## Mus musculus Get1 – Guided entry of tail-anchored proteins factor 1 [Q8K0D7]

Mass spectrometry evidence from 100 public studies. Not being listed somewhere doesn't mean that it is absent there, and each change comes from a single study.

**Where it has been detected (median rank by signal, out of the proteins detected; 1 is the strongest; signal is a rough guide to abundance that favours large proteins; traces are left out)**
  subcutaneous adipose tissue — #840 of 8700 (1 study)
  visceral adipose tissue — #850 of 8700 (1 study)
  primary neurons — #1600 of 9200 (1 study)
  forebrain excitatory neurons — #1700 of 4700 (1 study)
  brain endothelial cells — #2400 of 7200 (1 study)
  hippocampal neurons — #2500 of 7300 (2 studies, 1600 to 3400)
  cortical neurons — #2500 of 6500 (4 studies, 1900 to 3200)
  C2C12 myotubes — #2800 of 5300 (2 studies, 1700 to 3900)
  cortex — #3200 of 6700 (1 study)
  retina — #3300 of 6700 (4 studies, 1900 to 4300)
  spinal cord stem cell cultures — #3500 of 7700 (1 study)
  embryonic fibroblasts — #3700 of 8200 (5 studies, 2500 to 5100)
  gonadal white adipocytes — #3500 of 7600 (1 study)
  hippocampus — #3400 of 6800 (8 studies, middle half 2700 to 3900)
  cerebellum — #3500 of 6900 (3 studies, 2800 to 4400)
  dorsal root ganglion — #3900 of 8800 (2 studies, 3600 to 4200)
  cardiac outflow tract — #3300 of 6200 (1 study)
  brain — #3500 of 6900 (11 studies, middle half 3000 to 3900)
  striatum — #3800 of 7800 (3 studies, 3700 to 5900)
  liver-recruited macrophages — #2900 of 4600 (1 study)
  cortical astrocytes — #3500 of 6500 (1 study)
  hypothalamus — #3700 of 7100 (3 studies, 2700 to 4500)
  corpus callosum — #2900 of 4500 (1 study)
  cultured hippocampal neurons — #2900 of 4400 (1 study)
  sperm — #2900 of 4200 (1 study)
  cardiomyocytes — #3300 of 5500 (1 study)
  prefrontal cortex — #3200 of 5100 (1 study)
  MEF cells — #3300 of 5100 (1 study)
  epididymal white adipose tissue — #3800 of 6700 (2 studies, 3800 to 3900)
  liver — #3700 of 6300 (2 studies, 2500 to 4900)
  bone marrow-derived macrophages — #3800 of 6400 (2 studies, 3700 to 3900)
  thymus — #4400 of 7900 (2 studies, 3300 to 5500)
  NSC-34 cells — #4000 of 6300 (1 study)
  thalamus — #4700 of 8800 (1 study)
  cultured microglia — #4200 of 7000 (1 study)
  pancreatic cancer cells — #4300 of 7100 (1 study)
  embryonic stem cells — #4200 of 6800 (3 studies, 3900 to 5000)
  lung — #4900 of 9100 (3 studies, 4300 to 6700)
  IMG microglial cells — #4700 of 8100 (1 study)
  N9 microglia — #4200 of 6300 (1 study)
  round spermatids — #4400 of 7000 (1 study)
  spermatocytes — #4600 of 7000 (1 study)
  C2C12 cells — #4700 of 7200 (1 study)
  NIH-3T3 cells — #4600 of 6800 (1 study)
  colon — #5500 of 9400 (2 studies, 5100 to 5900)
  testis — #4800 of 7200 (3 studies, 3500 to 4900)
  thoracic aorta — #5100 of 7900 (1 study)
  BV-2 cells — #5300 of 8100 (1 study)
  pancreas — #5300 of 7900 (1 study)
  microglia — #5200 of 7400 (3 studies, 4300 to 6600)
  cerebral cortex — #5700 of 8600 (1 study)
  glomeruli — #6400 of 9700 (1 study)

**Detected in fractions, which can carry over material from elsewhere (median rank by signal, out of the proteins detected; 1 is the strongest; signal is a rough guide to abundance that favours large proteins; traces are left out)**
  brain, extracellular vesicles — #420 of 3700 (1 study)
  mesothelial cells, membranes — #1400 of 6000 (1 study)
  bone marrow, membranes — #2600 of 8900 (1 study)

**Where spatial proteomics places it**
  endoplasmic reticulum — cortical neurons, primary neurons

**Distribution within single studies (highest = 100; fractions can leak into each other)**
  dorsal root ganglion 100, dorsal spinal cord 68, sciatic nerve 33
  fractions of neural stem cells: whole 100, nucleus 82, cytosol 27
  fractions of 4T1 cells: 2800 g pellet 100, blebbisomes 86, motile vesicles 75, large extracellular vesicles 40, down to small extracellular vesicles 4

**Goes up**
  CYLD-deficient vs wild-type, day 3 of reprogramming — mouse embryonic fibroblasts and early iPSC colonies during reprogramming with Yamanaka factors — 2.2× (n=3)
  CYLD-deficient vs wild-type, day 4 of reprogramming — mouse embryonic fibroblasts and early iPSC colonies during reprogramming with Yamanaka factors — 4.3× (n=3)
  E15.5 vs E14 — neocortex lysate of CD-1 mice — 2.1× (n=3)

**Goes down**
  rapamycin vs no rapamycin, both with anti-IgM + anti-CD40 + IL-4 — primary B cells from mouse lymph nodes, activated in culture — quantified only in IgM+CD40+IL-4 (n=3)
  TLR9 ligand added vs none, in Rock1 knockout B cells stimulated with anti-IgM and anti-CD40 — splenic CD23+ B cells from mice, purified and stimulated in vitro — 1.4× (n=4)

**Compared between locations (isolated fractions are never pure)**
  MoVes vs small EVs — extracellular vesicles from mouse 4T1 breast cancer cells — 21× higher (n=3)
  MoVes vs large EVs — extracellular vesicles from mouse 4T1 breast cancer cells — 1.6× higher (n=3)
  nucleus vs cytosol — mouse neural stem cells — 2.8× higher (n=4)